# Regenerated femoral callus versus contralateral bone in type 2 diabetic Lepr-/- rats at 21 days (1 to 271 of 1627)

Obese, type 2 diabetic Lepr-/- LundMetS rats received a critical-sized femoral defect treated with a polycaprolactone scaffold. Three weeks after surgery, the regenerating tissue with its scaffold was compared with intact bone from the opposite femur of the same animals. Acid-soluble and acid-insoluble protein fractions from the pulverized tissue were measured together.

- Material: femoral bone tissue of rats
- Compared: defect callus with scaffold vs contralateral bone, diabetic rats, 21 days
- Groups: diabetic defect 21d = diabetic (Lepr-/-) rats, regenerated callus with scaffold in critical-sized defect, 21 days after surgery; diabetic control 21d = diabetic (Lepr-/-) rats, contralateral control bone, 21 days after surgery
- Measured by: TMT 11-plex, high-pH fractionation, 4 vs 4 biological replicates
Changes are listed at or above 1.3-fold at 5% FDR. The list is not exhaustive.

Of 3868 proteins compared, 778 were higher and 849 lower in “diabetic defect 21d” than in “diabetic control 21d”.

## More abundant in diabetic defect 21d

| gene | protein | fold change | same direction in |
| --- | --- | --- | --- |
| Has3 | hyaluronan synthase | 17x | 2/2 |
| Atp1a3 | Sodium/potassium-transporting ATPase subunit alpha-3 | 5x | 2/2 |
| Mt3 | Metallothionein-3 | 4.9x | 4/4 |
| Pi16 | Peptidase inhibitor 16 | 4.8x | 4/4 |
| Tppp | Tubulin polymerization-promoting protein | 4.6x | 4/4 |
| A0A8I6A3F1 |  | 4.5x | 2/2 |
| Kif20b | Kinesin-like protein | 4.5x | 2/2 |
| Ccdc184 | Coiled-coil domain-containing protein 184 | 4.2x | 4/4 |
| Ensa | Alpha-endosulfine | 4.2x | 4/4 |
| Fbxo30 | F-box only protein 30 | 4.1x | 4/4 |
| Mycbp2 | E3 ubiquitin-protein ligase MYCBP2 | 3.9x | 4/4 |
| Tmsb10 | Thymosin beta-10 | 3.9x | 4/4 |
| Stc2 | Stanniocalcin-2 | 3.9x | 2/2 |
| Pla2g2d | Phospholipase A2 | 3.8x | 4/4 |
| Gpnmb | Transmembrane glycoprotein NMB | 3.7x | 4/4 |
| Ccn3 | CCN family member 3 | 3.7x | 4/4 |
| Mustn1 | Musculoskeletal embryonic nuclear protein 1 | 3.6x | 4/4 |
| Cdc26 | Anaphase-promoting complex subunit CDC26 | 3.5x | 4/4 |
| Cmc1 | COX assembly mitochondrial protein | 3.5x | 4/4 |
| Gap43 | Neuromodulin | 3.5x | 4/4 |
| Cdv3 | Protein CDV3 homolog | 3.4x | 4/4 |
| Atp5pf | ATP synthase peripheral stalk subunit F6, mitochondrial | 3.4x | 4/4 |
| Tmsb4x | Thymosin beta-4 | 3.3x | 4/4 |
| Tppp3 | Tubulin polymerization-promoting protein family member 3 | 3.3x | 4/4 |
| Tpm1 | Tropomyosin alpha-1 chain | 3.3x | 4/4 |
| Map6 | Microtubule-associated protein 6 | 3.3x | 4/4 |
| Mbp | Myelin basic protein | 3.3x | 4/4 |
| Zfp706 | Zinc finger protein 706 | 3.2x | 4/4 |
| Tpm2 | Tropomyosin beta chain | 3.2x | 4/4 |
| Myl4 | Myosin light chain 4 | 3.2x | 4/4 |
| Marcksl1 | MARCKS-related protein | 3.2x | 4/4 |
| Tnnt3 | Troponin T, fast skeletal muscle | 3.1x | 4/4 |
| Tceal5 | Transcription elongation factor A like 5 | 3.1x | 4/4 |
| Map7d1 | MAP7 domain-containing protein 1 | 3.1x | 4/4 |
| C1h19orf33 | Similar to human chromosome 19 open reading frame 33 | 3.1x | 4/4 |
| Smpx | Small muscular protein | 3.1x | 4/4 |
| Scarf2 | Scavenger receptor class F, member 2 | 3.1x | 2/2 |
| Uqcrh | Cytochrome b-c1 complex subunit 6, mitochondrial | 3x | 4/4 |
| Tnni2 | Troponin I, fast skeletal muscle | 3x | 4/4 |
| Nucks1 | Nuclear ubiquitous casein and cyclin-dependent kinase substrate 1 | 3x | 4/4 |
| Klhl12 | Kelch-like protein 12 | 3x | 4/4 |
| Marcks | Myristoylated alanine-rich C-kinase substrate | 3x | 4/4 |
| Mtrfr | Mitochondrial translation release factor in rescue | 2.9x | 4/4 |
| Szrd1 | SUZ RNA-binding domain-containing | 2.9x | 4/4 |
| Tmem38a | Trimeric intracellular cation channel type A | 2.9x | 4/4 |
| Rcsd1 | RCSD domain containing 1 | 2.9x | 4/4 |
| Ccdc124 | Coiled-coil domain containing 124 | 2.9x | 4/4 |
| Col5a3 | Collagen type V alpha 3 chain | 2.9x | 4/4 |
| Cep250 | Centrosomal protein 250 | 2.8x | 2/2 |
| Fyttd1 | UAP56-interacting factor | 2.8x | 2/2 |
| Hmga1 | High mobility group protein HMG-I/HMG-Y | 2.8x | 4/4 |
| Atl1 | Atlastin-1 | 2.8x | 4/4 |
| Chd6 | Chromodomain-helicase-DNA-binding protein 6 | 2.8x | 4/4 |
| Ptms | Parathymosin | 2.8x | 4/4 |
| Med16 | Mediator of RNA polymerase II transcription subunit 16 | 2.8x | 4/4 |
| Smokwl3 | non-specific serine/threonine protein kinase | 2.8x | 4/4 |
| Tbc1d4 | TBC1 domain family member 4 | 2.8x | 4/4 |
| Ing4 | Inhibitor of growth protein | 2.8x | 4/4 |
| Ybx1 | Y-box-binding protein 1 | 2.8x | 4/4 |
| Pkia | cAMP-dependent protein kinase inhibitor alpha | 2.8x | 4/4 |
| Tsc22d1 | TSC22 domain family protein 1 | 2.8x | 4/4 |
| Sncg | Gamma-synuclein | 2.8x | 4/4 |
| Igfbp7 | Insulin-like growth factor binding protein 7 | 2.7x | 4/4 |
| Arpp19 | cAMP-regulated phosphoprotein 19 | 2.7x | 4/4 |
| Lrpap1 | Alpha-2-macroglobulin receptor-associated protein | 2.7x | 4/4 |
| Fras1 | Fraser extracellular matrix complex subunit 1 | 2.7x | 2/2 |
| Atp5if1 | ATPase inhibitor, mitochondrial | 2.7x | 4/4 |
| Vac14 | Protein VAC14 homolog | 2.7x | 4/4 |
| Cmc2 | COX assembly mitochondrial protein | 2.7x | 4/4 |
| Ogfr | Opioid growth factor receptor | 2.6x | 4/4 |
| Cycs | Cytochrome c, somatic | 2.6x | 4/4 |
| Cisd3 | CDGSH iron sulfur domain 3 | 2.6x | 4/4 |
| Srek1ip1 | Protein SREK1IP1 | 2.6x | 2/2 |
| Pdap1 | 28 kDa heat- and acid-stable phosphoprotein | 2.6x | 4/4 |
| Cd34 | CD34 antigen isoform 2 | 2.6x | 4/4 |
| Mix23 | Protein MIX23 | 2.6x | 4/4 |
| Ssc5d | Soluble scavenger receptor cysteine-rich domain-containing protein SSC5D | 2.6x | 4/4 |
| Plcl1 | Inactive phospholipase C-like protein 1 | 2.6x | 4/4 |
| Dag1 | Dystroglycan 1 | 2.6x | 4/4 |
| Coa6 | Cytochrome c oxidase assembly factor 6 | 2.6x | 4/4 |
| Smtn | Smoothelin | 2.5x | 2/2 |
| Alb | Albumin | 2.5x | 4/4 |
| Crip1 | Cysteine-rich protein 1 | 2.5x | 4/4 |
| Nmt2 | Glycylpeptide N-tetradecanoyltransferase | 2.5x | 2/2 |
| Thy1 | Thy-1 membrane glycoprotein | 2.5x | 4/4 |
| Ppp1r12b | Protein phosphatase 1 regulatory subunit | 2.5x | 4/4 |
| Abca16 | ATP-binding cassette, subfamily A (ABC1), member 16 | 2.5x | 4/4 |
| Slc12a2 | Solute carrier family 12 member 2 | 2.5x | 4/4 |
| Mrpl14 | Large ribosomal subunit protein uL14m | 2.5x | 4/4 |
| Fau | Small ribosomal subunit protein eS30 | 2.5x | 4/4 |
| Kgd4 | Alpha-ketoglutarate dehydrogenase subunit 4 | 2.5x | 4/4 |
| Dap | Death-associated protein 1 | 2.5x | 4/4 |
| Ndufa7 | NADH dehydrogenase [ubiquinone] 1 alpha subcomplex subunit 7 | 2.5x | 4/4 |
| Mrpl33 | Large ribosomal subunit protein bL33m | 2.4x | 4/4 |
| Serf1 | Small EDRK-rich factor 1 | 2.4x | 4/4 |
| Ripor2/Ftl1 | Rho family-interacting cell polarization regulator 2 | 2.4x | 4/4 |
| Csrp2 | Cysteine and glycine-rich protein 2 | 2.4x | 4/4 |
| Ostm1 | Osteoclastogenesis associated transmembrane protein 1 | 2.4x | 4/4 |
| Ccdc86 | Coiled-coil domain-containing protein 86 | 2.4x | 4/4 |
| Rpl23a | Large ribosomal subunit protein uL23 | 2.4x | 4/4 |
| Uba52/Ubb/Ubc | Ubiquitin-ribosomal protein eL40 fusion protein | 2.4x | 4/4 |
| Map4k4 | non-specific serine/threonine protein kinase | 2.4x | 4/4 |
| Gng11 | Guanine nucleotide-binding protein G(I)/G(S)/G(O) subunit gamma-11 | 2.4x | 2/2 |
| Q505I4 | UPF0235 protein C15orf40 homolog | 2.4x | 4/4 |
| RGD1560186 |  | 2.4x | 4/4 |
| Ndufs6 | NADH dehydrogenase [ubiquinone] iron-sulfur protein 6, mitochondrial | 2.4x | 4/4 |
| Ybx3 | Y-box-binding protein 3 | 2.4x | 4/4 |
| Cobl | Protein cordon-bleu | 2.4x | 2/2 |
| Cwc15 | Spliceosome-associated protein CWC15 homolog | 2.4x | 4/4 |
| Cald1 | Caldesmon 1 | 2.4x | 4/4 |
| Tmem263 | Transmembrane protein 263 | 2.4x | 4/4 |
| Edf1 | Endothelial differentiation-related factor 1 | 2.4x | 4/4 |
| Hmgn5 | High mobility group nucleosome-binding domain-containing protein 5 | 2.4x | 4/4 |
| Cfi | Complement factor I | 2.4x | 4/4 |
| Odf2 | Outer dense fiber protein 2 | 2.3x | 4/4 |
| Prrx1 | Paired mesoderm homeobox protein 1 | 2.3x | 4/4 |
| Emilin2 | EMILIN-2 | 2.3x | 4/4 |
| Mdn1 | Midasin | 2.3x | 2/2 |
| Slc38a10 | Solute carrier family 38 member 10 | 2.3x | 4/4 |
| H1-0 | Histone H1.0 | 2.3x | 4/4 |
| Zc2hc1a | Zinc finger C2HC domain-containing protein 1A | 2.3x | 4/4 |
| Ndufv3 | NADH:ubiquinone oxidoreductase subunit V3 | 2.3x | 4/4 |
| Adamtsl4 | ADAMTS-like protein 4 | 2.3x | 4/4 |
| Rpl3l | 60S ribosomal protein L3-like | 2.3x | 4/4 |
| Arl6ip4 | ADP-ribosylation factor-like protein 6-interacting protein 4 | 2.3x | 4/4 |
| Chtop | Chromatin target of PRMT1 protein | 2.3x | 4/4 |
| Naca | Nascent polypeptide associated complex subunit alpha | 2.3x | 4/4 |
| Csrp3 | Cysteine and glycine-rich protein 3 | 2.3x | 4/4 |
| Lgals3 | Galectin-3 | 2.3x | 4/4 |
| Hdgfl3 | Hepatoma-derived growth factor-related protein 3 | 2.3x | 4/4 |
| Rybp | RING1 and YY1 binding protein | 2.3x | 2/2 |
| Rpl35 | Large ribosomal subunit protein uL29 | 2.3x | 4/4 |
| Tpm3 | Tropomyosin 3 | 2.3x | 4/4 |
| Rexo1 | RNA exonuclease 1 homolog | 2.3x | 2/2 |
| Rpl26 | Large ribosomal subunit protein uL24 | 2.3x | 4/4 |
| Znf22 | Zinc finger protein 22 | 2.3x | 4/4 |

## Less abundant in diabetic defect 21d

| gene name | name | fold change | same direction in |
| --- | --- | --- | --- |
| Slc2a3 | Solute carrier family 2, facilitated glucose transporter member 3 | 6.1x | 2/2 |
| Ampd3 | AMP deaminase 3 | 4.7x | 2/2 |
| Ptgs1 | Prostaglandin G/H synthase 1 | 3.8x | 2/2 |
| Rac2 | Rac family small GTPase 2 | 3.7x | 4/4 |
| Rgs18 | Regulator of G-protein signaling 18 | 3.6x | 2/2 |
| Cyba | Cytochrome b-245 light chain | 3.5x | 4/4 |
| Napsa | Napsin A aspartic peptidase | 3.4x | 4/4 |
| Btnl10 | Butyrophilin like 10 | 3.4x | 4/4 |
| Acap1 | Arf-GAP with coiled-coil, ANK repeat and PH domain-containing protein | 3.2x | 4/4 |
| Mgst1 | Microsomal glutathione S-transferase 1 | 3.2x | 4/4 |
| Tfrc | Transferrin receptor protein 1 | 3.2x | 4/4 |
| Np4 | Defensin alpha 4 | 3x | 4/4 |
| Eif2ak1 | Eukaryotic translation initiation factor 2-alpha kinase 1 | 3x | 2/2 |
| Hmbs | Porphobilinogen deaminase | 3x | 4/4 |
| Cd177 | CD177 molecule | 3x | 4/4 |
| Gp5 | Platelet glycoprotein V | 2.9x | 4/4 |
| Retnlg | Resistin-like gamma | 2.9x | 4/4 |
| Pola2 | DNA polymerase alpha subunit B | 2.9x | 4/4 |
| Gca | Grancalcin | 2.9x | 4/4 |
| Gp1ba | Platelet glycoprotein Ib alpha chain | 2.9x | 4/4 |
| Iffo1 | Intermediate filament family orphan 1 | 2.9x | 4/4 |
| Alox15 | Polyunsaturated fatty acid lipoxygenase ALOX15 | 2.8x | 4/4 |
| Tubgcp2 | Gamma-tubulin complex component | 2.8x | 4/4 |
| Pglyrp1 | Peptidoglycan recognition protein 1 | 2.8x | 2/2 |
| S100a8 | Protein S100-A8 | 2.7x | 4/4 |
| LOC686349 | Histone-lysine N-methyltransferase | 2.7x | 4/4 |
| Tpmt | Thiopurine S-methyltransferase | 2.7x | 4/4 |
| Mmrn1 | Multimerin-1 | 2.7x | 4/4 |
| Ube2c | Ubiquitin-conjugating enzyme E2 C | 2.7x | 4/4 |
| Defa | Neutrophil antibiotic peptide NP-1 | 2.7x | 4/4 |
| Ahsp | Alpha hemoglobin stabilizing protein | 2.7x | 4/4 |
| S100a9 | Protein S100-A9 | 2.6x | 4/4 |
| Itgb3 | Integrin beta-3 | 2.6x | 4/4 |
| Serpinb10 | Serpin B10 | 2.6x | 4/4 |
| Itga2b | Integrin alpha-IIb | 2.6x | 4/4 |
| Sirt5 | NAD-dependent protein deacylase sirtuin-5, mitochondrial | 2.5x | 4/4 |
| Pola1 | DNA polymerase alpha catalytic subunit | 2.5x | 2/2 |
| Asns | Asparagine synthetase [glutamine-hydrolyzing] | 2.5x | 4/4 |
| Kif15 | Kinesin-like protein KIF15 | 2.5x | 4/4 |
| Lta4h | Leukotriene A-4 hydrolase | 2.5x | 4/4 |
| Mpo | Myeloperoxidase | 2.4x | 4/4 |
| Epx | Eosinophil peroxidase | 2.4x | 4/4 |
| Mcm4 | DNA replication licensing factor MCM4 | 2.4x | 4/4 |
| Rrm1 | Ribonucleoside-diphosphate reductase | 2.4x | 4/4 |
| Unc13d | Protein unc-13 homolog D | 2.4x | 4/4 |
| Rab35 | Ras-related protein Rab-35 | 2.4x | 2/2 |
| Camp | Cathelicidin antimicrobial peptide | 2.4x | 4/4 |
| Chaf1b | Chromatin assembly factor 1 subunit B | 2.4x | 2/2 |
| Mcm6 | DNA replication licensing factor MCM6 | 2.3x | 4/4 |
| Prkar2b | cAMP-dependent protein kinase type II-beta regulatory subunit | 2.3x | 4/4 |
| Tyms | Thymidylate synthase | 2.3x | 2/2 |
| Kif4a | Kinesin-like protein | 2.3x | 4/4 |
| Alox12 | Polyunsaturated fatty acid lipoxygenase ALOX12 | 2.3x | 4/4 |
| Fhad1 | Forkhead associated phosphopeptide binding domain 1 | 2.3x | 2/2 |
| Rasgrp2 | RAS guanyl-releasing protein 2 | 2.3x | 4/4 |
| Pls1 | Plastin 1 | 2.3x | 4/4 |
| Uros | Uroporphyrinogen III synthase | 2.3x | 4/4 |
| Trip13 | Pachytene checkpoint protein 2 homolog | 2.3x | 4/4 |
| Ptprj | Protein-tyrosine-phosphatase | 2.3x | 2/2 |
| Bod1l1 | Biorientation of chromosomes in cell division 1-like 1 | 2.3x | 4/4 |
| Q9Z1F1 | Neutrophil antibiotic peptide NP-3B | 2.3x | 4/4 |
| Rfc3 | Replication factor C subunit 3 | 2.3x | 2/2 |
| Prg2 | Bone marrow proteoglycan | 2.3x | 4/4 |
| Iars1 | Isoleucine--tRNA ligase, cytoplasmic | 2.3x | 4/4 |
| Thsd7a | Thrombospondin type-1 domain-containing protein 7A | 2.2x | 4/4 |
| Timp3 | Metalloproteinase inhibitor 3 | 2.2x | 4/4 |
| Elp2 | Elongator complex protein 2 | 2.2x | 2/2 |
| Dut | Deoxyuridine 5'-triphosphate nucleotidohydrolase | 2.2x | 4/4 |
| Dock8 | Dedicator of cytokinesis 8 | 2.2x | 4/4 |
| Phgdh | D-3-phosphoglycerate dehydrogenase | 2.2x | 4/4 |
| Apobr | Apolipoprotein B receptor | 2.2x | 2/2 |
| Mcpt10 | Granzyme-like protein 2 | 2.2x | 4/4 |
| Fgl2 | Fibrinogen-like 2 | 2.2x | 4/4 |
| Omd | Osteomodulin | 2.2x | 4/4 |
| Aldh3b1 | Aldehyde dehydrogenase family 3 member B1 | 2.2x | 2/2 |
| Prim1 | DNA primase | 2.2x | 4/4 |
| Abcb10 | ATP-binding cassette sub-family B member 10, mitochondrial | 2.2x | 4/4 |
| Pde5a | cGMP-specific 3',5'-cyclic phosphodiesterase | 2.2x | 4/4 |
| Mknk1 | MAP kinase-interacting serine/threonine-protein kinase 1 | 2.2x | 2/2 |
| Ikzf1 | IKAROS family zinc finger 1 | 2.2x | 4/4 |
| Supt16h | FACT complex subunit | 2.2x | 4/4 |
| Fcn2 | Ficolin-2 | 2.2x | 4/4 |
| Tubb1 | Tubulin beta chain | 2.2x | 4/4 |
| Fermt3 | FERM domain containing kindlin 3 | 2.2x | 4/4 |
| Rrm2 | Ribonucleoside-diphosphate reductase subunit M2 | 2.2x | 4/4 |
| Stom | Stomatin | 2.2x | 4/4 |
| Alad | Delta-aminolevulinic acid dehydratase | 2.2x | 4/4 |
| Top2a | DNA topoisomerase 2-alpha | 2.2x | 4/4 |
| F5 | Coagulation factor V | 2.2x | 4/4 |
| Pla2g2a | Phospholipase A2, membrane associated | 2.1x | 4/4 |
| Rnaseh2a | Ribonuclease H2 subunit A | 2.1x | 4/4 |
| Pcna | Proliferating cell nuclear antigen | 2.1x | 4/4 |
| Olfm4 | Olfactomedin 4 | 2.1x | 4/4 |
| Ldlrap1 | Low density lipoprotein receptor adapter protein 1 | 2.1x | 4/4 |
| Ass1 | Argininosuccinate synthase | 2.1x | 4/4 |
| Ncbp1 | Nuclear cap-binding protein subunit 1 | 2.1x | 4/4 |
| Ppp4r3a | SMEK homolog 1 | 2.1x | 4/4 |
| Spta1 | Spectrin alpha chain, erythrocytic 1 | 2.1x | 4/4 |
| Dpp4 | Dipeptidyl peptidase 4 | 2.1x | 4/4 |
| Baz1b | Tyrosine-protein kinase BAZ1B | 2.1x | 4/4 |
| Smc4 | Structural maintenance of chromosomes protein | 2.1x | 4/4 |
| Mcm5 | DNA helicase | 2.1x | 4/4 |
| Rab27b | Ras-related protein Rab-27B | 2.1x | 4/4 |
| Ciao1 | Probable cytosolic iron-sulfur protein assembly protein CIAO1 | 2.1x | 2/2 |
| Smc2 | Structural maintenance of chromosomes protein | 2.1x | 4/4 |
| Ceacam4 | CEA cell adhesion molecule 4 | 2.1x | 4/4 |
| Birc6 | Baculoviral IAP repeat-containing 6 | 2.1x | 4/4 |
| Serpinb1b | Leukocyte elastase inhibitor | 2.1x | 4/4 |
| Stag2 | Cohesin subunit SA | 2.1x | 4/4 |
| Psat1 | Phosphoserine aminotransferase | 2.1x | 4/4 |
| Hat1 | Histone acetyltransferase type B catalytic subunit | 2x | 2/2 |
| Tspan8 | Tetraspanin | 2x | 4/4 |
| Prg3 | Proteoglycan 3, pro eosinophil major basic protein 2 | 2x | 4/4 |
| Emc1 | ER membrane protein complex subunit 1 | 2x | 4/4 |
| Ddx39a | ATP-dependent RNA helicase DDX39A | 2x | 4/4 |
| Vav1 | Proto-oncogene vav | 2x | 4/4 |
| Chi3l1 | Chitinase-3-like protein 1 | 2x | 4/4 |
| Ncaph | Condensin complex subunit 2 | 2x | 2/2 |
| Kif2c | Kinesin-like protein KIF2C | 2x | 2/2 |
| Gsta4 | Glutathione S-transferase alpha-4 | 2x | 4/4 |
| Hectd1 | E3 ubiquitin-protein ligase | 2x | 4/4 |
| Plcg2 | 1-phosphatidylinositol 4,5-bisphosphate phosphodiesterase gamma-2 | 2x | 4/4 |
| Tfcp2 | Transcription factor CP2 | 2x | 2/2 |
| Eif3k | Eukaryotic translation initiation factor 3 subunit K | 2x | 4/4 |
| Ca1 | Carbonic anhydrase 1 | 2x | 4/4 |
| Commd2 | COMM domain containing 2 | 2x | 4/4 |
| Ceacam1 | Cell adhesion molecule CEACAM1 | 2x | 4/4 |
| Parvb | Parvin, beta | 2x | 4/4 |
| Cd47 | Leukocyte surface antigen CD47 | 2x | 4/4 |
| Rab27a | Ras-related protein Rab-27A | 2x | 4/4 |
| Tapbp | TAP binding protein | 2x | 2/2 |
| Ppp2r5a | Serine/threonine-protein phosphatase 2A 56 kDa regulatory subunit | 2x | 4/4 |
| Lyn | Tyrosine-protein kinase Lyn | 2x | 4/4 |
| Vcam1 | Vascular cell adhesion protein 1 | 2x | 4/4 |
| Prpf8 | Pre-mRNA processing factor 8 | 2x | 4/4 |

Hyaluronan synthase 3 shows the largest rise in the callus, alongside the neuronal proteins Gap43, Map6 and Atp1a3 and the actin-binding thymosins beta-4 and beta-10. Platelet proteins (Gp1ba, Gp5, Rgs18), neutrophil proteins (Cd177, S100-A8, defensin alpha 4) and erythroid proteins (transferrin receptor, Hmbs, Eif2ak1) are lower in the callus. These lower proteins mainly reflect the marrow of the intact contralateral bone.